## Gallus gallus ISLR Ig-like domain-containing protein [F1NVG0]

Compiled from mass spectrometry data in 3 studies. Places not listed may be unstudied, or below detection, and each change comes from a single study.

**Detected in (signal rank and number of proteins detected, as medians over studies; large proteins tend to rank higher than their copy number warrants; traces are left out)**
- bursa of Fabricius (Gallus gallus with Reticuloendotheliosis virus) — no. 3000 of 5600 (1 study)

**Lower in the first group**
- chondrogenic micromass cultures from chicken embryonic limb bud chondroprogenitor cells; day 6 vs day 1 of chondrogenic culture: 2.9x (n=3)

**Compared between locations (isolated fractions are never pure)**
- Gallus gallus embryo cells; migrasomes (collagen) vs cell body: 2.2x higher (n=3)